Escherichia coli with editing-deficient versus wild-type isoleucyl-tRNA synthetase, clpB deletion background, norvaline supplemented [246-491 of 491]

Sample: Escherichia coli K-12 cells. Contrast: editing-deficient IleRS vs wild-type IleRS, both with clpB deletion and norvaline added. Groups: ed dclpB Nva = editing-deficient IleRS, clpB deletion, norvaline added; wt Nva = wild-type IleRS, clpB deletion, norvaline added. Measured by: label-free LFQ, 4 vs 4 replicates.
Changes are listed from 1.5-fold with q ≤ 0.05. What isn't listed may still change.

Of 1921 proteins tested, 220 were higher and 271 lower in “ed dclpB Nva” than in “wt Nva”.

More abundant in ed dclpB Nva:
gene name	protein	fold	q
otsA	Trehalose-6-phosphate synthase	1.8x	1e-05
glnH	Glutamine-binding periplasmic protein	1.8x	1e-05
dcrB	Inner membrane lipoprotein DcrB	1.8x	2e-05
elaB	Protein ElaB	1.8x	0.003
manX	PTS system mannose-specific EIIAB component	1.8x	7e-06
gapA	Glyceraldehyde-3-phosphate dehydrogenase A	1.8x	5e-06
galU	UTP--glucose-1-phosphate uridylyltransferase	1.8x	8e-06
tsf	Elongation factor Ts	1.8x	4e-06
fkpB	FKBP-type 16 kDa peptidyl-prolyl cis-trans isomerase	1.8x	0.0003
ihfB	Integration host factor subunit beta	1.8x	7e-05
yacL	UPF0231 protein YacL	1.7x	0.0005
prlC	Oligopeptidase A	1.7x	1e-05
tcyL	L-cystine transport system permease protein TcyL	1.7x	0.0002
yqjC	Protein YqjC	1.7x	0.0004
pspC	Phage shock protein C	1.7x	0.0004
ilvE	Branched-chain-amino-acid aminotransferase	1.7x	3e-05
creA	Protein CreA	1.7x	0.0003
pheT	Phenylalanine--tRNA ligase beta subunit	1.7x	9e-06
yieP	Uncharacterized HTH-type transcriptional regulator YieP	1.7x	0.0001
yqjG	Glutathionyl-hydroquinone reductase YqjG	1.7x	8e-05
mug	G/U mismatch-specific DNA glycosylase	1.7x	9e-05
pykA	Pyruvate kinase II	1.7x	4e-06
acrA	Multidrug efflux pump subunit AcrA	1.7x	4e-06
yaeP	UPF0253 protein YaeP	1.7x	0.0002
dkgA	Methylglyoxal reductase DkgA	1.7x	0.0001
pfkB	ATP-dependent 6-phosphofructokinase isozyme 2	1.7x	0.0001
dgcJ	Probable diguanylate cyclase DgcJ	1.7x	0.005
msrA	Peptide methionine sulfoxide reductase MsrA	1.7x	0.0004
sdaA	L-serine dehydratase 1	1.7x	0.0003
rsmJ	Ribosomal RNA small subunit methyltransferase J	1.7x	0.0004
ybjP	Uncharacterized lipoprotein YbjP	1.7x	0.0003
smrA	Probable DNA endonuclease SmrA	1.7x	0.0005
udp	Uridine phosphorylase	1.7x	0.0004
hscB	Co-chaperone protein HscB	1.7x	0.001
metI	D-methionine transport system permease protein MetI	1.7x	0.0001
yccF	Inner membrane protein YccF	1.7x	0.0004
gnd	6-phosphogluconate dehydrogenase, decarboxylating	1.7x	3e-06
pstS	Phosphate-binding protein PstS	1.6x	4e-05
cysK	Cysteine synthase A	1.6x	0.0003
rbsB	Ribose import binding protein RbsB	1.6x	2e-05
yeaD	Putative glucose-6-phosphate 1-epimerase	1.6x	7e-05
pheS	Phenylalanine--tRNA ligase alpha subunit	1.6x	2e-05
tdh	L-threonine 3-dehydrogenase	1.6x	2e-05
mrp	Iron-sulfur cluster carrier protein	1.6x	3e-05
ygaM	Uncharacterized protein YgaM	1.6x	0.006
hflC	Modulator of FtsH protease HflC	1.6x	0.0002
zapA	Cell division protein ZapA	1.6x	0.0008
acrB	Multidrug efflux pump subunit AcrB	1.6x	3e-05
paeA	Polyamine export protein	1.6x	0.0004
nagB	Glucosamine-6-phosphate deaminase	1.6x	0.0008
ybgA	Uncharacterized protein YbgA	1.6x	0.006
hscA	Chaperone protein HscA	1.6x	2e-05
yceB	Uncharacterized lipoprotein YceB	1.6x	3e-05
yadG	Uncharacterized ABC transporter ATP-binding protein YadG	1.6x	4e-05
kbl	2-amino-3-ketobutyrate coenzyme A ligase	1.6x	8e-06
nagE	PTS system N-acetylglucosamine-specific EIICBA component	1.6x	2e-05
nanE	Putative N-acetylmannosamine-6-phosphate 2-epimerase	1.6x	0.02
yajC	Sec translocon accessory complex subunit YajC	1.6x	5e-05
deoB	Phosphopentomutase	1.6x	3e-05
add	Adenosine deaminase	1.6x	0.02
pncC	Nicotinamide-nucleotide amidohydrolase PncC	1.6x	0.009
ompX	Outer membrane protein X	1.6x	0.0007
rpmF	Large ribosomal subunit protein bL32	1.6x	0.03
nrdA	Ribonucleoside-diphosphate reductase 1 subunit alpha	1.6x	5e-06
artQ	Arginine ABC transporter permease protein ArtQ	1.6x	0.0008
fadD	Long-chain-fatty-acid--CoA ligase	1.6x	0.0003
yiaD	Probable lipoprotein YiaD	1.6x	0.0005
ahr	Aldehyde reductase Ahr	1.6x	0.0002
talA	Transaldolase A	1.6x	8e-05
fusA	Elongation factor G	1.6x	0.0005
rbfA	30S ribosome-binding factor	1.6x	7e-05
osmY	Osmotically-inducible protein Y	1.6x	0.002
obgE	GTPase ObgE/CgtA	1.6x	8e-05
dksA	RNA polymerase-binding transcription factor DksA	1.6x	0.0002
fadI	3-ketoacyl-CoA thiolase FadI	1.5x	0.0001
ysgA	Putative carboxymethylenebutenolidase	1.5x	0.0004
dcyD	D-cysteine desulfhydrase	1.5x	4e-05
rlmG	Ribosomal RNA large subunit methyltransferase G	1.5x	0.001
dcuA	C4-dicarboxylate transporter DcuA	1.5x	0.001
tas	Protein tas	1.5x	0.002
ompR	DNA-binding dual transcriptional regulator OmpR	1.5x	0.0002
infB	Translation initiation factor IF-2	1.5x	4e-05
mscS	Small-conductance mechanosensitive channel	1.5x	0.004
oxyR	DNA-binding transcriptional dual regulator OxyR	1.5x	0.0003
fbaB	Fructose-bisphosphate aldolase class 1	1.5x	0.007
cysU	Sulfate transport system permease protein CysT	1.5x	0.009
ftsH	ATP-dependent zinc metalloprotease FtsH	1.5x	2e-05
prfA	Peptide chain release factor RF1	1.5x	5e-05
yfaY	NMN amidohydrolase-like protein YfaY	1.5x	0.0002
metK	S-adenosylmethionine synthase	1.5x	0.0003
yahO	Uncharacterized protein YahO	1.5x	0.003
bioA	Adenosylmethionine-8-amino-7-oxononanoate aminotransferase	1.5x	0.0002
rpoD	RNA polymerase sigma factor RpoD	1.5x	2e-05
rpiA	Ribose-5-phosphate isomerase A	1.5x	0.04
hemL	Glutamate-1-semialdehyde 2,1-aminomutase	1.5x	6e-06
hemB	Delta-aminolevulinic acid dehydratase	1.5x	0.0001
nusG	Transcription termination/antitermination protein NusG	1.5x	0.0003
mlaD	Intermembrane phospholipid transport system binding protein MlaD	1.5x	0.0009
moaB	Molybdenum cofactor biosynthesis protein B	1.5x	0.0003
nrdR	Transcriptional repressor NrdR	1.5x	0.0002
tehB	Tellurite methyltransferase	1.5x	0.0002

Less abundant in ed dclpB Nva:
gene	description	fold	q
yacC	Uncharacterized protein YacC	2x	0.001
waaU	Putative lipopolysaccharide heptosyltransferase 4	2x	4e-05
yncE	Uncharacterized protein YncE	2x	0.0009
ilvI	Acetolactate synthase isozyme 3 large subunit	2x	2e-06
pyrD	Dihydroorotate dehydrogenase (quinone)	2x	2e-06
carB	Carbamoyl phosphate synthase large chain	2x	2e-06
malM	Maltose operon periplasmic protein	1.9x	7e-05
trmD	tRNA (guanine-N(1)-)-methyltransferase	1.9x	0.0001
rpoN	RNA polymerase sigma-54 factor	1.9x	9e-06
yjhU	Uncharacterized transcriptional regulator YjhU	1.9x	1e-05
sufD	Iron-sulfur cluster assembly protein SufD	1.9x	1e-05
hsdS	Type I restriction enzyme EcoKI specificity subunit	1.9x	2e-05
yibF	Uncharacterized GST-like protein YibF	1.9x	2e-05
gltD	Glutamate synthase [NADPH] small chain	1.9x	3e-06
ggaR	HTH-type transcriptional regulator GgaR	1.9x	0.001
dapB	4-hydroxy-tetrahydrodipicolinate reductase	1.9x	6e-06
dgcI	Probable diguanylate cyclase DgcI	1.9x	0.004
nudL	Uncharacterized Nudix hydrolase NudL	1.9x	0.001
bioD2	ATP-dependent dethiobiotin synthetase BioD 2	1.9x	0.0007
yhdP	Intermembrane phospholipid transporter YhdP	1.9x	2e-05
ftsL	Cell division protein FtsL	1.9x	0.001
mntH	Divalent metal cation transporter MntH	1.9x	0.0005
glgB	1,4-alpha-glucan branching enzyme GlgB	1.9x	7e-06
miaB	tRNA-2-methylthio-N(6)-dimethylallyladenosine synthase	1.9x	2e-05
yeiE	Uncharacterized HTH-type transcriptional regulator YeiE	1.9x	0.0002
grcA	Autonomous glycyl radical cofactor	1.9x	0.002
ggt	Glutathione hydrolase proenzyme	1.8x	4e-05
yheO	Uncharacterized protein YheO	1.8x	6e-06
glnL	Sensory histidine kinase/phosphatase NtrB	1.8x	0.0001
potG	Putrescine transport ATP-binding protein PotG	1.8x	3e-05
ybgC	Acyl-CoA thioester hydrolase YbgC	1.8x	2e-05
lamB	Maltoporin	1.8x	0.001
mltA	Membrane-bound lytic murein transglycosylase A	1.8x	9e-06
gcd	Quinoprotein glucose dehydrogenase	1.8x	5e-06
glpR	Glycerol-3-phosphate regulon repressor	1.8x	3e-05
yeiP	Elongation factor P-like protein	1.8x	0.0008
cyaA	Adenylate cyclase	1.8x	0.005
rlmN	Dual-specificity RNA methyltransferase RlmN	1.8x	6e-06
yeaC	Uncharacterized protein YeaC	1.8x	0.003
greB	Transcription elongation factor GreB	1.8x	0.0003
rspR	HTH-type transcriptional repressor RspR	1.8x	0.0004
gltB	Glutamate synthase [NADPH] large chain	1.8x	1e-06
acs	Acetyl-coenzyme A synthetase	1.8x	7e-05
nrdF	Ribonucleoside-diphosphate reductase 2 subunit beta	1.8x	0.003
ftsK	DNA translocase FtsK	1.8x	1e-05
holE	DNA polymerase III subunit theta	1.8x	0.007
murC	UDP-N-acetylmuramate--L-alanine ligase	1.7x	6e-05
amiC	N-acetylmuramoyl-L-alanine amidase AmiC	1.7x	4e-05
wecC	UDP-N-acetyl-D-mannosamine dehydrogenase	1.7x	0.0003
nudK	GDP-mannose pyrophosphatase	1.7x	0.03
plsC	1-acyl-sn-glycerol-3-phosphate acyltransferase	1.7x	0.0001
adhP	Alcohol dehydrogenase, propanol-preferring	1.7x	0.0004
exuR	Exu regulon transcriptional regulator	1.7x	0.001
ftsQ	Cell division protein FtsQ	1.7x	0.0003
pgsA	CDP-diacylglycerol--glycerol-3-phosphate 3-phosphatidyltransferase	1.7x	0.003
fnr	Fumarate and nitrate reduction regulatory protein	1.7x	0.0001
amyA	Cytoplasmic alpha-amylase	1.7x	9e-05
aroK	Shikimate kinase 1	1.7x	0.001
recJ	Single-stranded-DNA-specific exonuclease RecJ	1.7x	0.001
rnb	Exoribonuclease 2	1.7x	2e-06
rsmF	Ribosomal RNA small subunit methyltransferase F	1.7x	0.0006
pabB	Aminodeoxychorismate synthase component 1	1.7x	0.001
yiiQ	Uncharacterized protein YiiQ	1.7x	0.0004
dinJ	Antitoxin DinJ	1.7x	0.01
ompW	Outer membrane protein W	1.7x	0.02
emtA	Endo-type membrane-bound lytic murein transglycosylase A	1.7x	6e-05
ppsR	Phosphoenolpyruvate synthase regulatory protein	1.7x	1e-05
yjjX	Inosine/xanthosine triphosphatase	1.7x	0.0004
waaS	Lipopolysaccharide core biosynthesis protein WaaS	1.7x	0.001
malQ	4-alpha-glucanotransferase	1.7x	9e-05
ycjY	Uncharacterized protein YcjY	1.7x	0.004
queE	7-carboxy-7-deazaguanine synthase	1.7x	0.008
trhO	tRNA uridine(34) hydroxylase	1.7x	0.001
ptsP	Phosphoenolpyruvate-dependent phosphotransferase system	1.6x	2e-05
tag	DNA-3-methyladenine glycosylase 1	1.6x	0.02
ygiB	UPF0441 protein YgiB	1.6x	0.001
pepE	Peptidase E	1.6x	0.002
ldcC	Constitutive lysine decarboxylase	1.6x	0.004
folM	Dihydromonapterin reductase	1.6x	0.002
sucA	2-oxoglutarate dehydrogenase E1 component	1.6x	2e-05
hsdM	Type I restriction enzyme EcoKI methylase subunit	1.6x	3e-06
xynR	HTH-type transcriptional regulator XynR	1.6x	0.002
yhfK	Uncharacterized protein YhfK	1.6x	0.001
gdhA	NADP-specific glutamate dehydrogenase	1.6x	6e-05
yafK	Putative L,D-transpeptidase YafK	1.6x	0.02
astC	Succinylornithine transaminase	1.6x	0.0001
rraB	Regulator of ribonuclease activity B	1.6x	0.002
uvrY	Response regulator UvrY	1.6x	0.0001
yjiA	Zinc chaperone YjiA	1.6x	0.0009
rsmI	Ribosomal RNA small subunit methyltransferase I	1.6x	0.0004
thyA	Thymidylate synthase	1.6x	0.0002
rarA	Replication-associated recombination protein A	1.6x	0.0002
purN	Phosphoribosylglycinamide formyltransferase	1.6x	0.0004
uhpA	Transcriptional regulatory protein UhpA	1.6x	0.002
deoR	Deoxyribose operon repressor	1.6x	0.005
glnA	Glutamine synthetase	1.6x	3e-06
ubiC	Chorismate pyruvate-lyase	1.6x	0.0004
sucB	Dihydrolipoyllysine-residue succinyltransferase component of 2-oxoglutarate dehydrogenase complex	1.6x	3e-05
mutS	DNA mismatch repair protein MutS	1.6x	4e-05
dapE	Succinyl-diaminopimelate desuccinylase	1.6x	1e-05
surE	5'/3'-nucleotidase SurE	1.6x	0.002
ddlA	D-alanine--D-alanine ligase A	1.6x	0.0002
rimI	[Ribosomal protein bS18]-alanine N-acetyltransferase	1.6x	0.02
corA	Magnesium transport protein CorA	1.6x	0.0004
rbn	Ribonuclease BN	1.6x	0.001
nagK	N-acetyl-D-glucosamine kinase	1.6x	0.0002
rsxC	Ion-translocating oxidoreductase complex subunit C	1.6x	0.008
fabR	HTH-type transcriptional repressor FabR	1.6x	0.0005
hcxA	Hydroxycarboxylate dehydrogenase A	1.6x	0.003
dgt	Deoxyguanosinetriphosphate triphosphohydrolase	1.6x	0.02
yigA	Uncharacterized protein YigA	1.6x	0.0001
nagC	DNA-binding transcriptional dual regulator NagC	1.6x	2e-05
nudC	NAD-capped RNA hydrolase NudC	1.6x	4e-05
nanR	HTH-type transcriptional repressor NanR	1.6x	0.002
yigI	Medium/long-chain acyl-CoA thioesterase YigI	1.6x	2e-05
trpC	Tryptophan biosynthesis protein TrpCF	1.5x	6e-06
emrA	Multidrug export protein EmrA	1.5x	0.0006
fadL	Long-chain fatty acid transport protein	1.5x	0.0001
yfcF	Glutathione S-transferase YfcF	1.5x	3e-05
ftsI	Peptidoglycan D,D-transpeptidase FtsI	1.5x	8e-05
coaA	Pantothenate kinase	1.5x	0.0002
metAS	Homoserine O-succinyltransferase	1.5x	1e-05
ybjS	Uncharacterized protein YbjS	1.5x	0.007
rsmE	Ribosomal RNA small subunit methyltransferase E	1.5x	9e-05
tusD	Sulfurtransferase TusD	1.5x	0.003
minC	Septum site-determining protein MinC	1.5x	7e-05
mnmG	tRNA uridine 5-carboxymethylaminomethyl modification enzyme MnmG	1.5x	4e-05
hisQ	Histidine/lysine/arginine/ornithine transport system permease protein HisQ	1.5x	0.001
dkgB	Methylglyoxal reductase DkgB	1.5x	0.0002
ypeA	Acetyltransferase YpeA	1.5x	0.0009
yliI	Aldose sugar dehydrogenase YliI	1.5x	0.01
sdhB	Succinate dehydrogenase iron-sulfur subunit	1.5x	5e-05
yagU	Inner membrane protein YagU	1.5x	0.0005
waaO	Lipopolysaccharide glucosyltransferase WaaO	1.5x	0.004
cobT	Nicotinate-nucleotide--dimethylbenzimidazole phosphoribosyltransferase	1.5x	0.006
rsxB	Ion-translocating oxidoreductase complex subunit B	1.5x	0.002
fepB	Ferric enterobactin-binding periplasmic protein FepB	1.5x	0.0006
yoaC	Uncharacterized protein YoaC	1.5x	0.002
maeB	NADP-dependent malic enzyme	1.5x	0.0002
livJ	Leu/Ile/Val-binding protein	1.5x	0.002
glmS	Glutamine--fructose-6-phosphate aminotransferase [isomerizing]	1.5x	0.0004
udk	Uridine kinase	1.5x	0.0003
sdhD	Succinate dehydrogenase hydrophobic membrane anchor subunit	1.5x	0.005
ruvB	Holliday junction branch migration complex subunit RuvB	1.5x	0.0001
yjjV	Uncharacterized metal-dependent hydrolase YjjV	1.5x	0.02